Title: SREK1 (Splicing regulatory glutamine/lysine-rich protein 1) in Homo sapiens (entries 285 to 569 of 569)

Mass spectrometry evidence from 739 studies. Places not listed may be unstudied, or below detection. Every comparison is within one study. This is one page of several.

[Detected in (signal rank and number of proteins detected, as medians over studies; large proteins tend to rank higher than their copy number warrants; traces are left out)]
- Ewing sarcoma xenograft tumors (Homo sapiens with Mus musculus)  rank 2900 of 5600 (1 study)
- lung adenocarcinoma cells  rank 3200 of 7100 (2 studies, 2200 to 4300)
- DU145 cells  rank 3000 of 6200 (2 studies, 2500 to 3500)
- SK-N-SH cells (Homo sapiens with Severe acute respiratory syndrome coronavirus 2)  rank 2600 of 4600 (1 study)
- Huh7 cells (Homo sapiens with Severe acute respiratory syndrome coronavirus 2)  rank 3300 of 7600 (1 study)
- U-87 MG cells  rank 2800 of 5500 (2 studies, 670 to 5000)
- KG-1a cells  rank 3000 of 6000 (1 study)
- A549-hACE2 cells  rank 3100 of 6700 (1 study)
- iPSC-derived astrocytes (Homo sapiens with JC polyomavirus)  rank 3300 of 7600 (1 study)
- mammary epithelial and breast cancer cell lines  rank 2500 of 4300 (1 study)
- A549-hACE2 cells (Homo sapiens with Severe acute respiratory syndrome coronavirus 2)  rank 3200 of 6700 (1 study)
- bone marrow mesenchymal progenitor cells  rank 2300 of 3500 (1 study)
- NB1 cells  rank 3500 of 8300 (2 studies, 3500 to 3600)
- Kasumi-1 cells  rank 2500 of 4200 (3 studies, 1700 to 2900)
- lung  rank 3600 of 8800 (3 studies, 3300 to 4000)
- AC16 cells  rank 3100 of 6500 (2 studies, 2900 to 3300)
- SK-N-SH cells (Homo sapiens with Japanese encephalitis virus)  rank 2200 of 3200 (1 study)
- HMy2.C1R cells  rank 3400 of 7700 (1 study)
- iPSC-derived cardiomyocyte differentiation culture  rank 2600 of 4400 (1 study)
- skin organoid epidermis  rank 3300 of 7100 (1 study)
- Panc-1 cells  rank 3200 of 6600 (5 studies, 2700 to 3500)
- SK-N-SH cells  rank 2300 of 3300 (1 study)
- articular chondrocytes  rank 3300 of 7200 (1 study)
- DKFZ-BT40 cells  rank 2900 of 5600 (1 study)
- hTERT RPE-1 cells  rank 3500 of 7800 (2 studies, 3200 to 3800)
- SCC61 cells  rank 2300 of 3300 (1 study)
- THP-1 macrophages  rank 2900 of 5500 (6 studies, 2000 to 3700)
- NCI-H1975 cells  rank 3500 of 7900 (1 study)
- SKM-1 cells  rank 3100 of 6000 (1 study)
- iPS cells  rank 2600 of 4300 (3 studies, 1900 to 4800)
- ovarian tumor  rank 3400 of 7300 (3 studies, 3300 to 4600)
- A549 cells (Homo sapiens with Influenza A virus)  rank 3300 of 7100 (4 studies, 1600 to 3700)
- SQ20B cells  rank 2300 of 3200 (1 study)
- tonsil  rank 2800 of 5000 (1 study)
- HT-1080 cells  rank 2800 of 5000 (5 studies, 2000 to 2900)
- SK-MEL-2 cells  rank 3600 of 8000 (1 study)
- ME-1 cells  rank 3000 of 5800 (1 study)
- MM6 cells  rank 3100 of 5900 (1 study)
- RS4;11 cells  rank 3000 of 5800 (1 study)
- RC-K8 cells  rank 3500 of 7800 (1 study)
- T cells  rank 2700 of 4400 (1 study)
- melanoma  rank 3400 of 7300 (3 studies, 2700 to 4700)
- intestinal organoid monolayers (Homo sapiens with microbial community)  rank 3200 of 6300 (1 study)
- cardiac organoids  rank 2500 of 3900 (1 study)
- blood outgrowth endothelial cells  rank 3700 of 8300 (1 study)
- MOLT-4 cells  rank 3000 of 5600 (2 studies, 2800 to 3200)
- OCI-AML5 cells  rank 3100 of 5900 (1 study)
- SK-OV-3 cells  rank 2800 of 4800 (1 study)
- SK-MEL-239 cells  rank 2800 of 4700 (1 study)
- liver endothelial cells  rank 3700 of 8400 (1 study)
- peripheral blood mononuclear cells  rank 3200 of 6100 (4 studies, 2100 to 3600)
- HBEC3-KT cells  rank 2800 of 4600 (1 study)
- fibroblasts (Homo sapiens with Human betaherpesvirus 5)  rank 3400 of 6900 (1 study)
- neutrophils  rank 2900 of 5000 (1 study)
- SET-2 cells  rank 3100 of 5900 (1 study)
- WM239A cells  rank 3500 of 7200 (1 study)
- OVSAHO cells  rank 2900 of 5000 (1 study)
- cardiac endothelial cells  rank 3800 of 8400 (1 study)
- CuFi-5 cells  rank 2500 of 3700 (1 study)
- Caco-2 cells  rank 3200 of 6000 (4 studies, 2700 to 3800)
- BLM cells  rank 3600 of 7700 (1 study)
- RH36 cells  rank 2700 of 4300 (1 study)
- LPS141 cells  rank 3700 of 8200 (1 study)
- MDA-MB-468 cells  rank 3900 of 8800 (2 studies, 2900 to 4800)
- Mono-Mac-6 cells  rank 3200 of 6000 (1 study)
- ERα-CALUX cells  rank 2800 of 4700 (1 study)
- brain organoids (Homo sapiens with Oropouche virus)  rank 3000 of 5200 (1 study)
- MelJuSo cells  rank 2900 of 5000 (2 studies, 2300 to 3600)
- HFF-1 cells (Homo sapiens with Human betaherpesvirus 5)  rank 2900 of 5100 (1 study)
- HT-29 cells  rank 3800 of 8300 (4 studies, 2900 to 4900)
- dermal fibroblasts  rank 3200 of 5800 (6 studies, 1700 to 3800)
- endothelial colony forming cells  rank 3800 of 8300 (1 study)
- pluripotent stem cells  rank 3200 of 5600 (1 study)
- glioma stem cells  rank 3900 of 8500 (2 studies, 3400 to 4400)
- iPSC-derived macrophages  rank 3600 of 7200 (2 studies, 3500 to 3700)
- D283 Med cells  rank 4200 of 9600 (1 study)
- head and neck squamous cell carcinoma tumor  rank 4100 of 9200 (1 study)
- WaGa cells (Homo sapiens with Merkel cell polyomavirus)  rank 2700 of 4200 (1 study)
- liver  rank 3600 of 7000 (3 studies, 1600 to 4300)
- cancer-associated fibroblasts  rank 3400 of 6400 (1 study)
- pancreas  rank 3400 of 6300 (2 studies, 2400 to 4400)
- granulosa cells  rank 3100 of 5200 (2 studies, 2600 to 3600)
- CD4+CCR6+ T cells  rank 3000 of 5000 (1 study)
- GAMG cells  rank 3500 of 6600 (1 study)
- MEG-01 cells  rank 3700 of 7300 (2 studies, 3100 to 4200)
- microglia  rank 3700 of 7200 (1 study)
- Capan-2 cells  rank 3000 of 4900 (1 study)
- prostate cancer organoids  rank 3600 of 7100 (1 study)
- pancreatic tumor  rank 3900 of 8200 (2 studies, 3600 to 4200)
- bronchial epithelial cells (Homo sapiens with Severe acute respiratory syndrome-related coronavirus)  rank 3200 of 5400 (1 study)
- OECM-1 cells  rank 3500 of 6700 (1 study)
- mesenchymal stem cells  rank 3700 of 7200 (2 studies, 3600 to 3800)
- JHOC-5 cells  rank 3600 of 6900 (2 studies, 3000 to 4200)
- enteroids  rank 3500 of 6300 (1 study)
- NCI-H1568 cells  rank 3700 of 7200 (1 study)
- ES-2 cells  rank 3000 of 4800 (1 study)
- HFFF2 cells (Homo sapiens with Human betaherpesvirus 5)  rank 3600 of 6800 (1 study)
- KG-1 cells  rank 3400 of 6000 (1 study)
- iPSC-derived myoblasts  rank 3300 of 5700 (1 study)
- dermal lymphatic endothelial cells  rank 3000 of 4600 (1 study)
- GSC456 glioblastoma stem cells  rank 3700 of 7000 (1 study)
- MUTZ-3 cells  rank 2800 of 4200 (1 study)
- iPSC-derived retinal pigment epithelium  rank 3800 of 7600 (1 study)
- colon goblet cells  rank 3600 of 6800 (1 study)
- retinal pigment epithelium  rank 3700 of 7100 (1 study)
- bronchial epithelial cells  rank 3300 of 5500 (1 study)
- fibroblasts  rank 3800 of 7300 (3 studies, 2000 to 5300)
- DKFZ-BT66 cells  rank 3400 of 5700 (1 study)
- Hep3B2.1-7 cells  rank 3600 of 6600 (1 study)
- NCI-H2030 cells  rank 3400 of 5600 (2 studies, 2500 to 4200)
- bronchial epithelial cells (Homo sapiens with Severe acute respiratory syndrome coronavirus 2)  rank 3300 of 5400 (1 study)
- KYSE-270 cells  rank 4100 of 8300 (1 study)
- monocyte-derived macrophages  rank 3400 of 5800 (5 studies, 2700 to 3900)
- QBI-293 cells  rank 3800 of 7000 (1 study)
- MRC-5 cells  rank 3500 of 5900 (1 study)
- bone marrow plasma cells  rank 3500 of 5900 (1 study)
- N/TERT keratinocytes  rank 3100 of 4700 (1 study)
- soleus muscle  rank 3500 of 5800 (1 study)
- A549 cells (Homo sapiens with Influenza B virus)  rank 3400 of 5300 (1 study)
- osteosarcoma cells  rank 3900 of 7100 (1 study)
- craniopharyngioma  rank 3400 of 5300 (1 study)
- Huh7 cells  rank 4000 of 7500 (8 studies, middle half 3400 to 4400)
- astrocytes (Homo sapiens with Human immunodeficiency virus 1 with Severe acute respiratory syndrome coronavirus 2)  rank 3500 of 5600 (1 study)
- MRC-5 cells (Homo sapiens with Simian adenovirus Y25 with Severe acute respiratory syndrome coronavirus 2)  rank 3600 of 5900 (1 study)
- brain  rank 3800 of 6300 (1 study)
- NIH:OVCAR-3 cells  rank 3300 of 4900 (1 study)
- 22Rv1 cells  rank 3800 of 6300 (4 studies, 2600 to 4600)
- astrocytes (Homo sapiens with Severe acute respiratory syndrome coronavirus 2)  rank 3500 of 5600 (1 study)
- AGS cells  rank 3800 of 6400 (2 studies, 3500 to 4100)
- BT-474 cells  rank 3700 of 6100 (3 studies, 2200 to 4100)
- LGG275 astrocytoma cells  rank 3500 of 5300 (1 study)
- SNU-423 cells  rank 3900 of 6600 (1 study)
- HFFF2 cells  rank 3900 of 6700 (1 study)
- astrocytes  rank 3600 of 5600 (1 study)
- skin tumor  rank 3900 of 6500 (1 study)
- HPNE cells  rank 3400 of 4900 (1 study)
- HEL cells  rank 3600 of 5500 (1 study)
- colorectal tumor  rank 4900 of 10000 (1 study)
- SU.86.86 cells  rank 4300 of 7900 (1 study)
- bone marrow mesenchymal stromal cells  rank 3700 of 5800 (1 study)
- SKOV3-IP1 cells  rank 3900 of 6300 (1 study)
- KM12SM cells  rank 4000 of 6700 (1 study)
- valve interstitial cells  rank 4400 of 7600 (1 study)
- lung tumor  rank 3900 of 5900 (2 studies, 3100 to 4600)
- breast  rank 3900 of 5900 (1 study)
- KM12C cells  rank 4200 of 6800 (1 study)
- testis  rank 3900 of 5700 (1 study)
- pancreatic islets  rank 4300 of 6900 (1 study)
- exocrine pancreas  rank 4200 of 6700 (1 study)
- A375R cells  rank 3900 of 5600 (1 study)
- kidney tubulointerstitium  rank 4300 of 6800 (1 study)
- HFF-1 cells  rank 4400 of 7200 (2 studies, 3200 to 5600)
- kidney  rank 4200 of 6400 (1 study)
- PC-3 cells  rank 4600 of 7600 (3 studies, 2000 to 4800)
- giant cell tumor of bone cells  rank 4400 of 7000 (1 study)
- placenta barrier model  rank 4400 of 7000 (1 study)
- A549-ACE2 cells (Homo sapiens with Severe acute respiratory syndrome-related coronavirus)  rank 4000 of 5700 (1 study)
- TT cells  rank 4800 of 8100 (1 study)
- SK-MEL-28 cells  rank 5500 of 11000 (1 study)
- 1321N1 cells  rank 5600 of 11000 (1 study)
- RCC4 cells  rank 4300 of 6300 (1 study)
- prefrontal cortex  rank 5100 of 8500 (1 study)
- jejunal enteroids  rank 4500 of 6700 (1 study)
- liver sinusoidal endothelial cells  rank 4600 of 6800 (1 study)
- liver metastasis  rank 4700 of 7000 (1 study)
- COR-L24 cells  rank 5300 of 8500 (1 study)
- osteoblasts  rank 4900 of 7100 (1 study)

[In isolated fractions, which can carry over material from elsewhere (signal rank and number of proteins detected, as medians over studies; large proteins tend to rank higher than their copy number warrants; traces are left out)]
- BEAS-2B cells, nucleus  rank 380 of 3600 (1 study)
- HEK293F cells, nucleus  rank 530 of 5100 (1 study)
- HF-TERT fibroblasts, cell surface (Homo sapiens with human cytomegalovirus)  rank 320 of 1700 (1 study)
- KU812 cells, RNA-binding proteome  rank 390 of 1400 (1 study)
- SH-SY5Y cells, cell surface  rank 520 of 2300 (1 study)
- HEK293 cells, exported nanoparticle-condensate complexes  rank 570 of 2500 (1 study)
- fibroblasts, nucleus (Homo sapiens with Murine respirovirus)  rank 940 of 6600 (1 study)
- U2OS cells, nucleus  rank 480 of 1600 (1 study)
- fibroblasts, nucleus  rank 990 of 6600 (1 study)
- SU-DHL-5 cells, chromatin  rank 720 of 3400 (1 study)
- HEK293 cells, mitochondria  rank 840 of 4200 (1 study)
- T128 cells, cell surface  rank 690 of 2800 (1 study)
- HEK293 cells, nucleoplasm  rank 800 of 3700 (2 studies, 700 to 910)
- HCT116 cells, nucleus  rank 760 of 2700 (1 study)
- Huh7 cells, nucleus  rank 970 of 4200 (1 study)
- MDA-MB-231 cells, nucleus  rank 1300 of 4600 (1 study)

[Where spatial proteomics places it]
- nucleus  U2OS cells, NCI-H1568 cells, NCI-H1975 cells, NCI-H2009 cells, NCI-H727 cells, Flp-In 293 cells, HEK293 cells, SGBS preadipocytes, iNeurons, CFBE41o- cells

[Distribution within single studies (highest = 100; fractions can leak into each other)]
- embryoid bodies 100, embryonic stem cells 77, foreskin fibroblasts 56
- HEL92.1.7 cells 100, MV4-11 cells 91, THP-1 cells 89, EOL-1 cells 85, down to HL-60 cells 34
- A375 cells 100, RPMI-7951 cells 72, SH-4 cells 67, G-361 cells 66, down to SK-MEL-3 cells 45
- MIA PaCa-2 cells 100, SW1990 cells 86, HPAC cells 67, AsPC-1 cells 61, down to PANC-1 cells 44
- A2780 cells 100, IGROV1 cells 66, JHOC-5 cells 56, OVSAHO cells 56, down to SK-OV-3 cells 33
- fractions of neural stem cells: nucleus 100, whole 18, cytosol 7
- fractions of HEK293T cells: whole 100, microsomes 58, SEC61b-positive ER membrane vesicles 54

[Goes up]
- 24 h after induction vs uninduced, both DMSO vehicle — chromatin fraction of human BLaER1 cells — 2.2× (n=3)
- colorectal adenocarcinoma vs matched benign colonic mucosa — colorectal adenocarcinoma tissue of colorectal cancer patients vs colonic mucosa of colorectal cancer patients — 1.5× (n=15)
- heat shock vs control — crude chromatin fraction of human HEK293 cells — 1.6× (n=3)
- heat shock followed by recovery vs control — crude chromatin fraction of human HEK293 cells — 1.5× (n=3)
- chronic heat stress 39 °C for 1 day vs 37 °C, Hsp90α knockout — human HEK293T cells — 1.9× (n=3)
- chronic heat stress 39 °C for 4 days vs 37 °C, Hsp90α knockout — human HEK293T cells — 1.9× (n=3)
- NDUFB10 knockout vs wild type — human HEK293T cells — 1.8× (n=3)
- 25 µM mitragynine (24 h) vs DMSO vehicle — human HT-29 colorectal adenocarcinoma cells — 1.6× (n=5)
- 50 µM mitragynine (24 h) vs DMSO vehicle — human HT-29 colorectal adenocarcinoma cells — 2.7× (n=5)
- iPSC 201B7 vs parental dermal fibroblasts — human induced pluripotent stem cells 201B7 vs human dermal fibroblasts HDF1388 in culture — 3.4× (n=3)
- JC polyomavirus infection (day 14) vs mock infection — small extracellular vesicles from the supernatant of human iPSC-derived astrocytes — quantified only in JCPyV D14 (n=4)
- day 3 vs day 0 of doxycycline-induced NGN3 differentiation — human NGN3-inducible iPSC-derived neurons (NGN3m line) differentiated in culture — 2× (n=3)
- day 5 vs day 0 of doxycycline-induced NGN3 differentiation — human NGN3-inducible iPSC-derived neurons (NGN3m line) differentiated in culture — 2.4× (n=3)
- chronic BRAF-inhibitor resistant vs parental, both DMSO-treated — human K029A melanoma cells — 1.3× (n=3)
- CDS2 knockout vs control sgRNA — human K562 leukemia cells — 1.7× (n=4)
- hepatocellular carcinoma tumor vs adjacent non-tumor tissue — liver tissue from patients with hepatocellular carcinoma — 1.5× (n=124)
- CDS2 knockout vs control sgRNA — human NCI-H2030 lung cancer cells — 1.6× (n=4)
- CDS2 knockout vs control sgRNA — human SK-MEL-2 melanoma cells — 1.8× (n=4)
- FB23-2 (8 µM, 24 h) vs DMSO — patient-derived SU-DIPGXIII diffuse midline glioma cells — 2.1× (n=3)
- SW620 vs SW480 cells — human SW620 colorectal adenocarcinoma cells vs human SW480 colorectal adenocarcinoma cells — 1.4× (n=3)

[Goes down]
- 22Rv1 prostate cancer cells vs benign RWPE-1 cells, both in MEM — human 22Rv1 prostate cancer cells vs human RWPE-1 benign prostate epithelial cells — 1.6× (n=3)
- 1% O2 vs 20% O2 for 7 days — primary human coronary artery endothelial cells cultured for 7 days — 2× (n=5)
- cortical organoids (BrainPhys medium) vs undifferentiated iPSCs — 10-week cortical organoids differentiated from human induced pluripotent stem cells vs human induced pluripotent stem cells (UCLiOO017-A-1 line) — 2.2× (n=3)
- AIFM1 knockout vs wild type — AIFM1 complex size-exclusion fractions (100-200 kDa) of lysates from human HEK293T cells — quantified only in Wild type (n=4)
- cysteine-free medium vs complete medium (24 h) — human HEK293T cells — 2.5× (n=4)
- MG132 vs DMSO in cysteine-free medium — human HEK293T cells — 1.6× (n=4)
- ionizing radiation-induced senescence vs proliferating cells — human hTERT RPE-1 retinal pigment epithelial cells — 1.8× (n=4)
- MERS-CoV infection (24 h) vs mock — human Huh7 hepatoma cells — 1.7× (n=3)
- day 1 vs day 0 of neuronal differentiation — H9 human embryonic stem cells differentiating into induced neurons by NGN2 induction — 1.5× (n=2)
- day 2 vs day 0 of neuronal differentiation — H9 human embryonic stem cells differentiating into induced neurons by NGN2 induction — 1.6× (n=2)
- day 4 vs day 0 of neuronal differentiation — H9 human embryonic stem cells differentiating into induced neurons by NGN2 induction — 1.4× (n=2)
- day 60 vs day 5 of maturation, cTnC D65A mutant — human iPSC-derived cardiomyocytes — 3× (n=3)
- day 14 of neuronal differentiation vs undifferentiated iPSCs — human KOLF2.1J iPSCs differentiated into neurons in culture — 1.9× (n=5)
- day 21 of neuronal differentiation vs undifferentiated iPSCs — human KOLF2.1J iPSCs differentiated into neurons in culture — 1.7× (n=5)
- day 13 of differentiation vs day 0 iPSCs — human Ff-I01 iPSCs differentiated into hepatocyte-like cells in 2D culture — 1.4× (n=3)
- day 17 of differentiation vs day 0 iPSCs — human Ff-I01 iPSCs differentiated into hepatocyte-like cells in 2D culture — 1.6× (n=2)
- day 21 of differentiation vs day 0 iPSCs — human Ff-I01 iPSCs differentiated into hepatocyte-like cells in 2D culture — 2× (n=3)
- classical Hodgkin lymphoma cells vs small lymphocytic lymphoma cells — laser-microdissected cells from FFPE lymph node tissue of a patient with composite lymphoma — 3.1× (n=4, technical repeats)
- palbociclib (7 days) vs DMSO, in serum-containing medium — human MDA-MB-231 breast cancer cells — 1.7× (n=2)
- palbociclib (7 days) vs DMSO, serum-free medium for the last 24 h — human MDA-MB-231 breast cancer cells — 1.5× (n=3)
- 100 nM crenolanib vs DMSO control — human MOLM-14 acute myeloid leukemia cells — 1.4× (n=3)
- wheldone (1 µM, 24 h) vs DMSO — human OV231 ovarian cancer cells — 1.5× (n=3)
- MEK inhibitor (72 h) vs DMSO — human high-grade serous ovarian cancer cells — 1.5× (n=3)
- wheldone (1 µM, 24 h) vs DMSO — human OVCAR3 ovarian cancer cells — 1.5× (n=3)
- day 59 duct-like organoids vs day 13 pancreatic progenitors — pancreatic cells differentiated in vitro from human embryonic stem cell line HUES8 — 1.3× (n=3)
- PC3 prostate cancer cells vs benign RWPE-1 cells, both in MEM — human PC3 prostate cancer cells vs human RWPE-1 benign prostate epithelial cells — 1.8× (n=3)
- day 18 vs day 0 of neuronal induction, 3D culture — human ReNcell neural stem cells differentiated into neurons — 1.4× (n=2)
- palbociclib alone (enlarged) vs palbociclib plus Torin1 for 6 days — human RPE1 cells arrested in G1 with palbociclib — 1.3× (n=3)
- enlarged cells vs contact-inhibited cells, both in palbociclib for 6 days — human RPE1 cells arrested in G1 with palbociclib — 1.3× (n=3)
- chronic vs acute stimulation at day 8 — in vitro stimulated primary human T cells — 4× (n=3)
- day 90 vs day 60 — intact dorsal forebrain-enriched telencephalic organoids grown from human H9 embryonic stem cells — 1.3× (n=3)
- aging vs control — human WI-38 fibroblast cells — 2×

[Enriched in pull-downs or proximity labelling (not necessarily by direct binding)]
- HA-ATL3 pull-down vs HA tag alone, mock-infected — anti-HA pull-downs from human A549 cells constitutively expressing HA-tagged proteins — quantified only in ATL3 mock (n=4)
- modified AMANZI A RNA pull-down vs sense control RNA pull-down — RNA pull-downs from nuclear extract of human cultured cells — 100× (n=3)
- unmodified AMANZI A RNA pull-down vs sense control RNA pull-down — RNA pull-downs from nuclear extract of human cultured cells — 91× (n=3)
- AMANZI G RNA pull-down vs sense control RNA pull-down — RNA pull-downs from nuclear extract of human cultured cells — 63× (n=3)
- UXT BioID vs EGFP BioID, with FBS — streptavidin pull-downs of BioID-labelled proteins from human Flp-In T-REx 293 cells — 2.1× (n=3)
- UXT BioID vs EGFP BioID, starvation — streptavidin pull-downs of BioID-labelled proteins from human Flp-In T-REx 293 cells — 2.3× (n=3)
- METTL3-BirA* (C-terminal) pull-down vs BirA* alone — streptavidin BioID pull-downs from human HEK293 T-REx Flp-In cells — 2.6× (n=4)
- PTBP1 decoy oligonucleotide pull-down vs scrambled oligonucleotide pull-down — biotinylated RNA oligonucleotide pull-downs from nuclear extract of human HEK293 cells — 17× (n=3)
- full-length RNPS1-TurboID vs NLS-TurboID control — streptavidin pull-downs of biotinylated proteins from human HEK293 Flp-In T-REx cells expressing FLAG-TurboID constructs — quantified only in RNPS1 full-length (n=4)
- RNPS1 C-terminal deletion-TurboID vs NLS-TurboID control — streptavidin pull-downs of biotinylated proteins from human HEK293 Flp-In T-REx cells expressing FLAG-TurboID constructs — quantified only in RNPS1 DelC (n=4)
- full-length RNPS1-UltraID vs NLS-UltraID control — streptavidin pull-downs of biotinylated proteins from human HEK293 Flp-In T-REx cells expressing Myc-UltraID constructs — quantified only in RNPS1 full-length (n=4)
- tLT330-BirA*Flag pull-down vs BirA*Flag alone — streptavidin pull-downs from human HEK293 cells — 4.3× (n=3)
- AMP-Rlig1 pull-down vs bead control, unstressed cells — pull-downs with recombinant AMP-Rlig1 from lysates of human HEK293 Rlig1-knockout cells vs pull-downs with beads alone from lysates of human HEK293 Rlig1-knockout cells — quantified only in AMP-Rlig1 (n=3)
- K57A-Rlig1 pull-down vs bead control, unstressed cells — pull-downs with recombinant K57A-Rlig1 from lysates of human HEK293 Rlig1-knockout cells vs pull-downs with beads alone from lysates of human HEK293 Rlig1-knockout cells — quantified only in K57A-Rlig1 (n=3)
- PSMA4-BirA* pull-down vs BirA* alone — streptavidin pull-downs from human HEK293T (Flp-In T-REx 293) cells with tetracycline-induced expression of the biotin ligase BirA*, grown with biotin — 3.1× (n=4)
- Af1521 beads vs empty beads, with macrodomain 1 mutant PARP14 expressed — Af1521 macrodomain pull-downs from human HEK293T cells expressing YFP-PARP14 vs empty control-bead pull-downs from human HEK293T cells expressing YFP-PARP14 — 2× (n=5, technical repeats)
- anti-GFP vs anti-IgG pull-down, cells expressing mRFP-Q74 and GFP-SPP — immunoprecipitates from human HEK293T cells — 2.2× (n=3)
- oligo-pS94-NME1 bait vs pS94-NME1 bait — NME1 pull-downs from human HEK293T cell lysate — quantified only in oligo-pS94-NME1 (n=4, technical repeats)
- probe BG135 pull-down vs control beads — streptavidin bead pull-downs from lysate of human INA-6 myeloma cells — quantified only in probe BG135 (n=3)
- SRSF7-GFP pull-down vs GFP alone, both with DMSO-free untreated cells — anti-GFP pull-downs from human MDA-MB-231 cells expressing SRSF7-GFP vs anti-GFP pull-downs from human MDA-MB-231 cells expressing GFP — 8.7× (n=4)
- miniTurbo-mCherry-p62 proximity labelling vs mCherry-p62 without miniTurbo — streptavidin pull-downs of biotinylated proteins from human RPE1 cells stably expressing mCherry-p62 — 2.5× (n=4)
- poly(I:C) vs poly(C) — nucleic acid affinity pull-downs from lysates of human THP-1 cells — 4.7× (n=4)

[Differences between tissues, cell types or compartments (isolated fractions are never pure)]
- nucleus vs cytosol, resting cells — Homo sapiens CD4+ T cells — 2.3× higher (n=3)
- nucleus vs cytoplasm in mock-infected cells — Homo sapiens cultured cells — 18× higher (n=4)
- foreskin fibroblasts vs H9 embryonic stem cells — Homo sapiens — 1.4× lower (n=3)
- HCT116 vs HCT15 cells, both with BSA vehicle — Homo sapiens — 1.5× lower (n=6)
- nuclear fraction vs cytoplasmic fraction — Homo sapiens HEK293F cells — 6.7× higher (n=4)
- microsomes vs cell lysate — human HEK293T cells expressing cleavable epitope-tagged REEP5 — 1.7× lower (n=3)
- microsomes vs cell lysate — human HEK293T cells expressing cleavable epitope-tagged SEC61b — 1.8× lower (n=3)
- HUVECs vs iPSCs — Homo sapiens — 2.3× lower (n=3)
- nucleus vs whole cell input — human neural stem cells — 5.5× higher (n=4)
- nucleus vs cytosol — human neural stem cells — 13× higher (n=4)
- RKO cells vs iPSCs — Homo sapiens — 1.5× higher (n=3)

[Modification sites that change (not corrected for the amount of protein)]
- K461 acetylation (Q8WXA9): MS-275 (3 µM, 24 h) vs untreated — human HAP1 cells — 1.4× lower (n=3)
- S184 phosphorylation (Q8WXA9): 10% serum (10 min) vs untreated — human ML-1 cells — 39× lower (n=4)
- S184 phosphorylation (Q8WXA9): vvDD-IL2 vaccinia virus infection vs mock — human PANC-1 pancreatic carcinoma cells — 2.6× higher (n=4)
- S404 and/or S406 and/or S408 phosphorylation (Q8WXA9): okadaic acid vs untreated — human retinal pigment epithelial cells — 1.5× lower (n=3)
- S427 phosphorylation (Q8WXA9): 4 days vs 0 min of differentiation — human pluripotent stem cells differentiating into cerebral organoids — 1.7× higher (n=4)
- S427 phosphorylation (Q8WXA9): 8 days vs 0 min of differentiation — human pluripotent stem cells differentiating into cerebral organoids — 2× higher (n=4)
- S441 phosphorylation (Q8WXA9): 8 days vs 0 min of differentiation — human pluripotent stem cells differentiating into cerebral organoids — 1.9× higher (n=4)
- S442 phosphorylation (Q8WXA9): 8 days vs 0 min of differentiation — human pluripotent stem cells differentiating into cerebral organoids — 1.6× higher (n=4)
- S472 phosphorylation (Q8WXA9): vvDD-IL2 vaccinia virus infection vs mock — human PANC-1 pancreatic carcinoma cells — 1.4× higher (n=4)